Stat5b, Signal transducer and activator of transcription 5B, Rattus norvegicus

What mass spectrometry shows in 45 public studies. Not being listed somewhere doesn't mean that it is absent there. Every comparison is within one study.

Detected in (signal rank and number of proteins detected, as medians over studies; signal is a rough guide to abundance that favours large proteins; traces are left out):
* neurointermediate lobe of pituitary [#450 of 7400 (2 studies, 440 to 460)]
* NR8383 cells [#790 of 6000 (1 study)]
* left atrium [#1200 of 5600 (1 study)]
* right atrium [#1300 of 5700 (1 study)]
* PC12 cells [#1200 of 3900 (1 study)]
* lateral septum [#1400 of 3800 (1 study)]
* NR8383 macrophages [#820 of 1300 (1 study)]
* cardiomyocytes [#1700 of 5500 (1 study)]
* right ventricle [#1700 of 5300 (1 study)]
* primitive heart tube [#2000 of 7100 (1 study)]
* left ventricle [#1700 of 5400 (1 study)]
* blood [#900 of 1400 (1 study)]
* ovary [#1200 of 2400 (1 study)]
* cochlea [#1100 of 2000 (1 study)]
* cultured neuronal cells [#2300 of 6300 (1 study)]
* frontal cortex [#2400 of 6700 (1 study)]
* lung [#2100 of 5100 (3 studies, 1500 to 2500)]
* liver [#1800 of 3500 (7 studies, 780 to 2700)]
* thymus [#1900 of 3800 (1 study)]
* spleen [#1600 of 2600 (1 study)]
* hippocampus [#2900 of 8500 (2 studies, 2300 to 3400)]
* prostate [#1900 of 3900 (1 study)]
* cerebellum molecular layer [#2400 of 5100 (1 study)]
* submandibular gland [#2400 of 4700 (1 study)]
* INS-1 cells [#2500 of 5000 (1 study)]
* heart left ventricle [#2300 of 3900 (1 study)]
* skeletal muscle [#2200 of 3400 (1 study)]
* heart primordium [#3200 of 7200 (1 study)]
* glomerulus [#3100 of 6200 (1 study)]
* heart [#2800 of 4600 (5 studies, 1200 to 4000)]
* spinal cord [#3300 of 6200 (3 studies, 2000 to 3500)]
* cerebellar white matter [#2900 of 4900 (1 study)]
* kidney tubules [#3300 of 5900 (1 study)]
* medial amygdala [#3000 of 4500 (1 study)]
* bone marrow mesenchymal stromal cells [#3900 of 7300 (1 study)]
* trigeminal ganglion [#3200 of 4800 (1 study)]
* INS-1E cells [#4800 of 10000 (1 study)]
* kidney [#4500 of 7600 (2 studies, 4200 to 4700)]

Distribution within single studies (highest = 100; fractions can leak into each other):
* fractions of INS-1E cells: cytoplasm 100, whole 42, nucleus 23, membranes 4

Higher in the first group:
* membrane-enriched fraction of rat L6 myoblast cell line differentiated into myotubes | 3 days of differentiation vs undifferentiated myoblasts | 1.4× (n=3)
* membrane-enriched fraction of rat L6 myoblast cell line differentiated into myotubes | 7-day myotubes vs undifferentiated myoblasts | 1.6× (n=3)

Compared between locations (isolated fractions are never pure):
* Rattus norvegicus INS-1E cells | cytoplasm vs total lysate | 1.9× higher (n=3)
* Rattus norvegicus INS-1E cells | membrane fraction vs total lysate | 12× lower (n=3)
* Rattus norvegicus INS-1E cells | nucleus vs total lysate | 1.8× lower (n=3)
* Rattus norvegicus | kidney vs lung | 2.9× lower (n=8, technical repeats)
* heart tissue of rats | left atrium vs left ventricle | 1.9× higher (n=3)
* Rattus norvegicus | lung vs kidney | 3.4× higher (n=4)
* heart tissue of rats | right atrium vs right ventricle | 1.6× higher (n=3)
* Rattus norvegicus | leg muscle vs kidney | 4.3× higher (n=4)